**Trim44 – Tripartite motif-containing protein 44 in Mus musculus**

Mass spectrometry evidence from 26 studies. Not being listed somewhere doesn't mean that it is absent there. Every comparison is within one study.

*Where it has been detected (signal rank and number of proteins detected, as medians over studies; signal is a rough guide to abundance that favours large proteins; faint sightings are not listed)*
• embryonic fibroblasts; no. 4500 of 9000 (1 study)
• small cell lung cancer cells; no. 4000 of 5700 (1 study)
• spermatocytes; no. 4400 of 7000 (1 study)
• somites; no. 4700 of 7800 (1 study)
• cerebral cortex; no. 4500 of 7000 (1 study)
• dorsal root ganglion; no. 5100 of 8800 (2 studies, 3500 to 6700)
• posterior presomitic mesoderm; no. 4800 of 7800 (1 study)
• kidney; no. 4500 of 6800 (1 study)
• spinal cord stem cell cultures; no. 4800 of 7700 (1 study)
• hepatoma cells; no. 5200 of 8600 (1 study)
• retina; no. 5000 of 7700 (1 study)
• testis; no. 5300 of 8600 (1 study)
• anterior presomitic mesoderm; no. 5100 of 7800 (1 study)
• striatum; no. 6000 of 8800 (1 study)

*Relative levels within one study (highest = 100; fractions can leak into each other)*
• fractions of neural stem cells: cytosol 100, whole 52, nucleus 20

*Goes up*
• activated vs naive, in primary B cells from mouse lymph nodes: quantified only in Activated control (n=3)
• TLR9 ligand added vs none, in wild-type B cells stimulated with anti-IgM and anti-CD40, in splenic CD23+ B cells from mice, purified and stimulated in vitro: 1.5-fold (n=4)
• TLR9 ligand added vs none, in Rock1 knockout B cells stimulated with anti-IgM and anti-CD40, in splenic CD23+ B cells from mice, purified and stimulated in vitro: 1.6-fold (n=4)
• Acly shRNA knockdown vs control, in mouse C3H10T1/2 cells: 3.2-fold (n=3)
• CD3/CD28 stimulation for 48 h vs not stimulated, Foxk1 knockout, in CD8+ T cells from wild-type mice: quantified only in KO 48 h (n=4)
• 2iL to serum/LIF for 1 day vs 2iL, in mouse E14Tg2a embryonic stem cells: quantified only in SL day 1 (n=3)
• tirapazamine-resistant subline (kept in 5 µM tirapazamine) vs parental line, in mouse MH22a hepatoma cells: 1.6-fold (n=3)
• CpG vs mock, in MutuDC dendritic cell line from mouse: quantified only in CpG (n=3)
• 24 h 2D culture of primary hepatocytes vs whole liver, in primary hepatocytes isolated from liver of adult male C57BL/6NTac mice and 2D-cultured vs liver of adult male C57BL/6NTac mice: 20-fold (n=8)
• Psmb7 knockout vs ROSA control knockout, untreated, in RAW264.7-Dox-Cas9 mouse macrophage cells with Cas9 induced by doxycycline: 3-fold (n=3)
• Psmb7 knockout vs ROSA control knockout, both stimulated with LPS, in RAW264.7-Dox-Cas9 mouse macrophage cells with Cas9 induced by doxycycline: 2.3-fold (n=3)

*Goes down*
• 200 nM halofuginone (5 h) vs untreated, in eIF2α S/S cells, in mouse embryonic fibroblasts with wild-type eIF2α (S/S): 1.7-fold (n=2)
• 200 nM halofuginone (5 h) vs untreated, in eIF2α A/A cells, in mouse embryonic fibroblasts with non-phosphorylatable eIF2α (S51A, A/A): 1.4-fold (n=2)
• 2i + LIF medium vs serum + LIF medium, in chromatin purified by SPACE from 46C mouse embryonic stem cells: 9.8-fold (n=2)
• zygotene vs leptotene spermatocytes, in sorted male germ cells from mouse testis: 2.5-fold (n=3)
• early pachytene vs zygotene spermatocytes, in sorted male germ cells from mouse testis: 2.8-fold (n=3)

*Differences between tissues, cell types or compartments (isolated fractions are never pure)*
• dorsal spinal cord vs dorsal root ganglia, in Mus musculus: quantified only in DRG (n=6)
• nucleus vs cytosol, in mouse neural stem cells: 4.8-fold lower (n=4)

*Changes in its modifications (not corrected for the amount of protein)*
• S325 phosphorylation (Q9QXA7): MEK inhibitor vs DMSO, in mouse Ba/F3 pro-B cells expressing JAK2 V617F: quantified only in MEK inhibitor (n=4)